Homo sapiens Immunoglobulin kappa variable 2-24 (IGKV2-24)

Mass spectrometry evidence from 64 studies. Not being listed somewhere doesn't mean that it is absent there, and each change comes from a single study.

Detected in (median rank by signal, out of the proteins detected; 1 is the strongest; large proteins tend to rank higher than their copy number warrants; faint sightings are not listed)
* tear fluid	no. 120 of 3000 (3 studies, 55 to 930)
* drain fluid	no. 90 of 1500 (1 study)
* sonicate fluid	no. 200 of 1000 (1 study)
* tumor interstitial fluid	no. 310 of 2200 (1 study)
* saliva	no. 180 of 750 (4 studies, 130 to 200)
* blood serum	no. 140 of 400 (7 studies, 65 to 330)
* blood plasma	no. 130 of 320 (18 studies, middle half 110 to 160)
* ovary	no. 360 of 2300 (1 study)
* gingival crevicular fluid	no. 270 of 880 (1 study)
* lymph node	no. 420 of 2000 (1 study)
* urine	no. 490 of 2100 (4 studies, 460 to 760)
* alveoli	no. 450 of 1400 (1 study)
* bronchoalveolar lavage fluid (Homo sapiens with Severe acute respiratory syndrome coronavirus 2)	no. 320 of 720 (1 study)
* breast milk	no. 290 of 460 (1 study)
* vitreous humor	no. 340 of 540 (1 study)
* ocular surface	no. 600 of 1600 (1 study)
* seminal vesicle	no. 780 of 1800 (1 study)
* thyroid	no. 930 of 2000 (2 studies, 870 to 980)
* liver metastasis	no. 1700 of 7000 (1 study)
* anus	no. 1100 of 2600 (1 study)
* placenta	no. 1200 of 2500 (1 study)
* outer annulus fibrosus	no. 970 of 1500 (1 study)
* breast	no. 1200 of 1900 (3 studies, 340 to 1400)
* ovarian carcinoma	no. 1800 of 4400 (1 study)
* fibroblastic foci	no. 1500 of 2700 (1 study)
* colorectal tumor	no. 3000 of 10000 (1 study)
* oral squamous cell carcinoma	no. 2200 of 4600 (1 study)
* prostate	no. 1700 of 2500 (1 study)
* epithelium overlying fibroblastic foci	no. 1700 of 2500 (1 study)
* lung	no. 3300 of 7300 (2 studies, 1800 to 4800)
* skin	no. 2500 of 3700 (1 study)
* ovarian tumor	no. 3400 of 6400 (1 study)
* right atrium	no. 3000 of 5200 (1 study)
* liver	no. 3300 of 5400 (2 studies, 2900 to 3700)

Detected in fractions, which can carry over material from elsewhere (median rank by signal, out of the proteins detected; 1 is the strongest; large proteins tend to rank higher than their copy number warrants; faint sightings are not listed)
* blood plasma, extracellular vesicles	no. 180 of 790 (2 studies, 170 to 190)

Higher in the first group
* reconditioning with whole blood vs decellularized, in tissue-engineered human veins: 5.5× (n=15)

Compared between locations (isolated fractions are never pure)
* epithelium overlying fibroblastic foci vs IPF alveoli, in laser-capture microdissected formalin-fixed lung tissue from humans: 3.6× lower (n=11)
* fibroblastic foci vs IPF alveoli, in laser-capture microdissected formalin-fixed lung tissue from humans: 2.5× lower (n=12)